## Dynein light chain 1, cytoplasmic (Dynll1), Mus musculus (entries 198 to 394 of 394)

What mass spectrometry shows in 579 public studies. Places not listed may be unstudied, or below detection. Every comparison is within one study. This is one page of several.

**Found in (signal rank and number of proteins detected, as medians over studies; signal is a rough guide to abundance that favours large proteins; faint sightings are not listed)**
* naive CD8+ T cells  no. 1700 of 4700 (2 studies, 1100 to 2300)
* reprogrammed hepatocytes  no. 1600 of 3800 (1 study)
* tendon  no. 1200 of 2300 (1 study)
* medial prefrontal cortex  no. 1300 of 2400 (1 study)
* primary neurons  no. 2500 of 9200 (1 study)
* iKras PDAC cells  no. 1900 of 5100 (1 study)
* TtT/GF cells  no. 1200 of 2000 (1 study)
* intestinal organoids  no. 1800 of 4600 (3 studies, 1100 to 2700)
* J774A.1 cells  no. 2100 of 5900 (1 study)
* LM3 cells  no. 2000 of 5800 (1 study)
* muscle  no. 1600 of 3500 (2 studies, 1500 to 1800)
* cancer-associated fibroblasts  no. 2000 of 5500 (1 study)
* cecal submucosal edema  no. 1300 of 2100 (1 study)
* cortical astrocytes  no. 1800 of 3900 (2 studies, 300 to 3200)
* T-cell blasts  no. 1800 of 4100 (1 study)
* heart  no. 2000 of 4700 (15 studies, middle half 1600 to 2200)
* spinal cord neural stem cells  no. 2200 of 5400 (1 study)
* B16 cells  no. 2200 of 5600 (1 study)
* liver  no. 2200 of 5500 (30 studies, middle half 1500 to 3400)
* kidney abscess (Mus musculus with Staphylococcus aureus)  no. 1400 of 2100 (1 study)
* synovial fluid cells  no. 1700 of 3100 (1 study)
* naive CD4+ T cells  no. 1700 of 3100 (1 study)
* immortalized bone marrow-derived macrophages  no. 2200 of 5400 (2 studies, 2100 to 2300)
* forebrain  no. 2100 of 4700 (2 studies, 990 to 3200)
* liver endothelial cells  no. 2000 of 4100 (1 study)
* leukemia stem cells  no. 2400 of 6100 (2 studies, 2100 to 2700)
* pancreatic islets  no. 2600 of 7000 (2 studies, 1800 to 3400)
* left ventricle  no. 2200 of 4900 (4 studies, 1400 to 3100)
* bone marrow-derived dendritic cells (Mus musculus with Murine coronavirus)  no. 1600 of 2600 (1 study)
* E0771 cells  no. 2500 of 6000 (1 study)
* pulmonary artery smooth muscle cells  no. 1500 of 2200 (1 study)
* diaphragm  no. 2500 of 6100 (1 study)
* intestine  no. 2800 of 7600 (3 studies, 1500 to 3200)
* muscle satellite cells  no. 1700 of 2700 (1 study)
* hepatocytes  no. 2900 of 7700 (2 studies, 1800 to 4100)
* CLU177 cells  no. 2200 of 4100 (1 study)
* blastocyst  no. 2400 of 5100 (2 studies, 1300 to 3500)
* macrophages  no. 2500 of 5500 (2 studies, 2200 to 2800)
* LLC cells  no. 2500 of 5500 (1 study)
* cecum  no. 2200 of 4200 (1 study)
* spermatogonia  no. 2700 of 5900 (2 studies)
* left atrium  no. 2600 of 5500 (1 study)
* right atrium  no. 2700 of 5500 (1 study)
* heart left ventricle  no. 2400 of 4200 (3 studies, 1400 to 3200)
* Pfa1 cells  no. 2400 of 4100 (1 study)
* spinal cord stem cell cultures  no. 2700 of 4900 (1 study)
* adipose tissue  no. 3100 of 6500 (1 study)
* lung fibroblasts  no. 3200 of 7100 (1 study)
* small intestine epithelium  no. 2800 of 4900 (1 study)
* lymph node T cells  no. 3400 of 7000 (1 study)
* Th17 cells  no. 3200 of 6000 (1 study)
* alveolar macrophages  no. 2600 of 4000 (1 study)
* NSC-34 cells  no. 3300 of 6300 (1 study)
* N9 microglia  no. 3600 of 6300 (1 study)
* cultured microglia  no. 4000 of 7000 (1 study)
* MH22a cells  no. 4000 of 6300 (1 study)
* blood myeloid cells  no. 4200 of 6000 (1 study)

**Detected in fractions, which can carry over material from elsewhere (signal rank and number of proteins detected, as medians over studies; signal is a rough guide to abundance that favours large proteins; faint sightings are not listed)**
* lung, nuclear extract  no. 170 of 7400 (1 study)
* cortical neuron neurites, neurites  no. 170 of 4500 (1 study)
* hippocampus, cytosol  no. 250 of 7800 (1 study)
* cerebral cortex, cytosol  no. 270 of 8200 (1 study)
* cortical neuron soma, soma  no. 290 of 5800 (1 study)
* prefrontal cortex, synaptic membranes  no. 220 of 3100 (1 study)
* striatum, synaptic membranes  no. 220 of 3000 (1 study)
* brain, myelin  no. 100 of 600 (2 studies, 99 to 100)
* cerebral cortex, synaptosomes  no. 370 of 8100 (1 study)
* GT1-7 cells, light organelle pellet  no. 270 of 3500 (1 study)
* bone marrow neutrophils, neutrophil extracellular traps  no. 380 of 4600 (1 study)
* hippocampus, synaptosomes  no. 360 of 4000 (4 studies, 180 to 540)
* brain, nucleus  no. 310 of 3100 (1 study)
* inferior colliculus, synaptosome-enriched P2 fraction  no. 440 of 4700 (1 study)
* bone marrow neutrophils, neutrophil extracellular traps (Mus musculus with SFTS virus)  no. 450 of 4200 (1 study)
* embryonic stem cells, chromatin  no. 480 of 3500 (3 studies, 420 to 1000)
* hippocampus, soluble fraction  no. 310 of 1500 (1 study)
* hippocampus, synaptic membranes  no. 440 of 2900 (1 study)
* GT1-7 cells, mitochondria  no. 480 of 3400 (1 study)
* C2C12 cells, cytoplasm  no. 690 of 6900 (1 study)
* MIN6 cells, extracellular vesicles  no. 270 of 1100 (1 study)
* kidney, nuclear extract  no. 720 of 7200 (1 study)
* cerebellum, synaptic membranes  no. 480 of 3000 (1 study)
* B16-F10 cells, extracellular vesicles  no. 330 of 1300 (1 study)
* epiblast stem cells, chromatin  no. 570 of 4000 (1 study)
* B16-F10 cells, protein aggregates  no. 350 of 1400 (1 study)
* pancreas, extracellular matrix-enriched fraction  no. 340 of 1200 (1 study)
* liver, pericentric heterochromatin  no. 460 of 2100 (1 study)
* brain, extracellular vesicles  no. 480 of 2300 (2 studies, 130 to 840)
* E0771 LM2 cells, plasma membrane  no. 590 of 3300 (1 study)
* forebrain excitatory neurons, nucleus  no. 480 of 2100 (1 study)
* C2C12 cells, nucleus  no. 780 of 5800 (1 study)
* brain endothelial cells, extracellular vesicles  no. 730 of 4900 (1 study)
* brain microvessels, microvascular fragments  no. 1000 of 9100 (1 study)
* cultured cancer cell lines, extracellular vesicles  no. 400 of 1400 (1 study)
* astrocytes, culture medium  no. 640 of 3400 (1 study)
* brain, pericentric heterochromatin  no. 580 of 2800 (1 study)
* embryonic stem cells, nucleus  no. 710 of 4200 (3 studies, 470 to 920)
* J774 macrophages, light membranes  no. 620 of 3100 (1 study)
* tail tendon, soluble fraction  no. 580 of 2600 (1 study)
* neocortex, 80S ribosomes  no. 560 of 2200 (1 study)
* early differentiated embryonic stem cells, chromatin  no. 760 of 4200 (1 study)
* spinal cord, insoluble fraction  no. 770 of 3800 (1 study)
* stem cells, chromatin  no. 860 of 4600 (1 study)
* neocortex, polysomes  no. 570 of 2000 (1 study)
* bone marrow, membranes  no. 1200 of 8500 (1 study)
* heart, decellularized extracellular matrix  no. 680 of 2600 (1 study)
* embryonic stem cells, nuclear extract  no. 840 of 3800 (1 study)
* embryonic stem cells, mitotic chromosomes  no. 780 of 3100 (1 study)
* brain, synaptoneurosomes  no. 970 of 4300 (1 study)
* MH-S cells, extracellular vesicles  no. 1100 of 4300 (1 study)
* striatum, synaptosomes  no. 1500 of 7800 (1 study)
* gonadal white adipocytes, culture medium  no. 1400 of 6900 (1 study)
* embryonic fibroblasts, membranes  no. 1000 of 3700 (1 study)
* pluripotent stem cells, chromatin  no. 1300 of 5600 (1 study)
* liver, nuclear extract  no. 1600 of 6500 (1 study)
* bone marrow, cytoplasm  no. 1700 of 7300 (1 study)
* liver, cytoplasm  no. 1800 of 6600 (1 study)
* cerebral cortex, synaptoneurosomes  no. 2600 of 8600 (1 study)

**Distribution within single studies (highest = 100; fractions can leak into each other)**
* glomerular endothelial cells 100, mesangial cells 59, podocytes 28
* MII oocytes 100, late 2-cell embryo 64, 4-cell embryo 61, late 1-cell embryo 61, down to blastocyst 31
* BV-2 cells 100, microglia 85, cultured microglia 10
* brain 100, kidney 36, liver 19
* fractions of neural stem cells: nucleus 100, cytosol 61, whole 45
* fractions of 4T1 cells: large extracellular vesicles 100, blebbisomes 93, small extracellular vesicles 73, 2800 g pellet 47, down to motile vesicles 30

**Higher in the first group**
* B cells purified from lymph nodes of adult C57BL/6 mice | anti-CD40 + IL-4 (40 h) vs naive | 1.7x (n=3)
* B cells purified from lymph nodes of adult C57BL/6 mice | anti-IgM + anti-CD40 (40 h) vs naive | 1.7x (n=3)
* distal colon of mice | treated vs untreated | 1.6x (n=8)
* epididymal visceral white adipose tissue of mice | 8 weeks high-fat diet vs 8 weeks regular chow | 4.3x (n=5)
* epididymal visceral white adipose tissue of mice | 4 weeks high-fat diet then 4 weeks chow vs 8 weeks regular chow | 3x (n=5)
* heart tissue of mice | heterozygous Chchd10 mutant knock-in vs wild type | 1.5x (n=4)
* hearts of mice | Rbm20-R636Q homozygous (DCM) vs wild type, both given PBS | 1.3x (n=4)
* kidney of 21-month-old male C57BL/6J mice | young plasma sEV injection vs PBS injection | 1.4x (n=4)
* liver of BALB/c nude mice | SEKI melanoma xenograft cachexia vs tumour-free controls, females | 1.3x (n=2)
* liver of male C57BL/6 mice | CCl4 vs olive oil control | 2.1x (n=3)
* livers of adult female mice after 24 h fasting | hepatocyte Tsc1 knockout with RagA GTP vs wild type | 1.7x (n=4)
* liver of adult male CD2F1 mice | C26 tumour-bearing cachexia vs PBS control, both vehicle-treated | 2.1x (n=4)
* quiescent primary lung fibroblasts from mice, grown to confluence in culture | 32 °C vs 37 °C, both in 350 mOsm/l medium | 1.4x (n=2)
* oocytes isolated from mouse ovaries | postnatal day 5 vs day 2 | 3.1x (n=6)
* pancreas of mice | cerulein-induced acute pancreatitis vs sham | 1.6x (n=6)
* retina of mice | Ddx41 KI/KI knock-in vs wild type | 1.6x (n=3)
* right ventricle of mice | Pkp2 conditional knockout vs control | 1.4x (n=5)
* spleen of C57BL/6J mice | 4 weeks vs 1 week of age | 2x (n=10)
* superior mesenteric artery of 14-week-old mice | smooth muscle-specific LRP1 knockout vs wild type | 2.8x (n=4)

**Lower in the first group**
* aorta of Ldlr-deficient mice | high-fat diet vs regular chow diet, 3 months | 1.7x (n=4)
* primary B cells from mouse lymph nodes, activated in culture | LPS + IL-4 stimulation vs naive | 2.1x (n=3)
* B cells purified from lymph nodes of adult C57BL/6 mice | anti-CD40 (40 h) vs naive | 1.7x (n=3)
* blastocysts from C57BL/6J female x PWK/PhJ male mice, cultured in vitro from 8-cell embryos vs full-grown oocytes of C57BL/6J female mice | blastocyst vs full-grown oocyte | 3.3x (n=2)
* bronchoalveolar lavage fluid of mice | LPS (48 h) vs unchallenged, mannose receptor knockout mice | 2.1x
* cerebral cortex of 10-day-old mice | Pex2 knockout vs control | 1.6x (n=5)
* decellularized extracellular matrix of colon from mice | DSS colitis day 80 vs healthy | 1.8x (n=5)
* EpCAM+ colonic epithelial cells sorted from distal colon of C57BL/6 mice | C. rodentium-attached vs non-attached cells, wild-type infection at 6 dpi | 1.4x (n=3)
* EpCAM+ colonic epithelial cells sorted from distal colon of C57BL/6 mice | C. rodentium-attached vs non-attached cells, CRM12 infection at 6 dpi | 1.4x (n=3)
* cultured mouse cells with mutant ZNG1 vs cultured mouse cells with wild-type ZNG1 | ZNG1 mutant vs wild type, both with Beng50 | 2.7x (n=4)
* femoral diaphysis of C57BL/6J mice flown on the International Space Station | microgravity vs artificial 1 g, both during spaceflight | 1.9x (n=5)
* mini-gut organoids grown from mouse Lgr5+ intestinal stem cells in Matrigel | differentiated enterocyte-like state (Wnt inhibition with IWP-2) vs crypt-like state (Wnt stimulation with CHIR99021) | 3.4x (n=3)
* mini-gut organoids grown in Matrigel from mouse Lgr5+ intestinal stem cells | differentiated (Wnt inhibition, IWP-2) vs crypt-like (Wnt stimulation, CHIR99021) | 3.3x (n=3)
* mouse oocytes and preimplantation embryos | late 1-cell embryo vs MII oocyte | 1.6x (n=3)
* liver of male C57BL/6 mice | NPLC0393 vs no NPLC0393, both with CCl4 | 1.9x (n=3)
* liver of C57BL/6J mice | 4 weeks vs 1 week of age | 2.7x (n=10)
* livers of adult female mice after 24 h fasting | hepatocyte Tsc1 knockout vs wild type | 1.4x (n=4)
* matrix vesicles isolated from extracellular matrix of MC3T3-E1 mouse osteoblast cultures | day 21 vs day 7 of osteogenic differentiation | 1.8x (n=3)
* mouse NIH-3T3 fibroblasts | valinomycin vs vehicle | quantified only in DMSO control (n=3)
* retinas of young adult C57BL/6J mice raised in the dark until P28 then in cyclic light | rd10 retinal degeneration vs wild type | quantified only in wild-type (n=6)
* splenic B cells from adult C57BL/6J mice | fluvastatin pre-treatment vs none, both LPS + IL-4 in normal medium | 1.7x (n=4)
* testes of adult mice | Mov10l1 conditional knockout vs littermate control | 2x (n=5)
* testis of six-week-old male C57 mice | NHWD870 (4 mg/kg, 3 weeks) vs untreated | 1.5x (n=3)

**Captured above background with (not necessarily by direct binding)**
* pull-downs with anti-gephyrin or control binders from cortex and hippocampus lysates of adult C57BL/6J mice vs pull-downs with control IgG from cortex and hippocampus lysates of adult C57BL/6J mice | anti-gephyrin antibody 3B11 pull-down vs control IgG pull-down | 260x (n=3, technical repeats)
* streptavidin pull-downs of biotin-tetrazine clicked proteins from mouse DC2.4 dendritic cells | 10 µM sterculic acid vs vehicle, no LPS | 2.5x (n=3)
* anti-GR ChIP pull-downs from mouse embryonic fibroblasts | anti-GR pull-down vs IgG pull-down, in wild-type cells | quantified only in wild-type GR (n=3)
* streptavidin pull-downs from mouse embryonic stem cells stably expressing BirA* fusion proteins | BirA*-LSD1 pull-down vs BirA*-NLS, before retinoic acid | 9.4x (n=4)
* streptavidin pull-downs from mouse embryonic stem cells stably expressing BirA* fusion proteins | BirA*-LSD1 pull-down vs BirA*-NLS, retinoic acid for 24 h | 12x (n=4)
* streptavidin pull-downs from mouse embryonic stem cells stably expressing BirA* fusion proteins | BirA*-LSD1 pull-down vs BirA*-NLS, retinoic acid for 66 h | 5.3x (n=4)
* anti-FLAG pull-downs from Eif4a2-knockout mouse embryonic stem cells | FLAG-Eif4a2 isoform 1 pull-down vs empty FLAG vector | 3x (n=3)
* anti-FLAG pull-downs from Eif4a2-knockout mouse embryonic stem cells | FLAG-Eif4a2 PTC pull-down vs empty FLAG vector | 2.6x (n=3)
* anti-FLAG pull-downs from crosslinked chromatin of mouse embryonic stem cells | Morc3-3xFLAG pull-down vs untagged control pull-down | quantified only in Morc3-FLAG (n=3)
* anti-FLAG pull-downs from crosslinked chromatin of mouse embryonic stem cells | wild-type Morc3-3xFLAG rescue pull-down vs untagged control pull-down | 98x (n=3)
* streptavidin pull-downs from mouse embryonic stem cells | ADNP-Avi-3xFLAG pull-down vs untagged control | quantified only in ADNP bait (n=3)
* tag pull-downs from mouse embryonic stem cells | ADNP-3xFLAG-V5 pull-down vs untagged parental control | 2x (n=3)
* anti-FLAG pull-downs from conditionally immortalized mouse podocytes (hsMPs) expressing 3XFLAG-tagged protein | 3XFLAG-YAP pull-down vs 3XFLAG-Ruby pull-down | 3.3x (n=5)
* nucleic acid affinity pull-downs from lysates of mouse RAW 264.7 macrophages | double-stranded ISD vs single-stranded ISD DNA | 4.4x (n=4)

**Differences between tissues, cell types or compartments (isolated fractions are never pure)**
* extracellular vesicles from mouse 4T1 breast cancer cells | MoVes vs small EVs | 2.1x lower (n=3)
* extracellular vesicles from mouse 4T1 breast cancer cells | MoVes vs large EVs | 3.8x lower (n=3)
* Mus musculus | isolated brain endothelial cells vs full brain tissue | 1.6x higher (n=4)
* Mus musculus | dorsal spinal cord vs dorsal root ganglia | 1.6x higher (n=6)
* Mus musculus | kidney vs brain | 2.9x lower (n=2)
* Mus musculus nuclear extract | kidney vs liver, ZT4 | 3x higher (n=3)
* Mus musculus nuclear extract | kidney vs liver, ZT7 | 1.9x higher (n=3)
* Mus musculus nuclear extract | kidney vs liver, ZT10 | 5.2x higher (n=3)
* Mus musculus | liver vs brain | 5.3x lower (n=2)
* Mus musculus | lung vs kidney | quantified only in lung (n=3)
* Mus musculus nuclear extract | lung vs liver, ZT7 | 8x higher (n=3)
* Mus musculus nuclear extract | lung vs liver, ZT10 | 12x higher (n=3)
* Mus musculus | mesangial cells vs endothelial cells | 1.7x lower (n=5)
* mouse neural stem cells | nucleus vs whole cell input | 2.2x higher (n=4)
* mouse neural stem cells | nucleus vs cytosol | 1.6x higher (n=4)
* Mus musculus | podocytes vs endothelial cells | 3x lower (n=5)
* Mus musculus T-cell blasts | exosomes vs parental cell lysate | quantified only in CD8 T cells (n=3)

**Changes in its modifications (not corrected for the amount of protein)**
* S14 phosphorylation (P63168): hippocampus of adult male C57BL/6N mice | pilocarpine-induced status epilepticus vs mock treatment, both 4 h after, diazepam given to both | 1.5x higher (n=4)
* S14 phosphorylation (P63168): hippocampus of adult male C57BL/6N mice | pilocarpine-induced status epilepticus vs mock treatment, both 24 h after, diazepam given to both | 1.6x higher (n=4)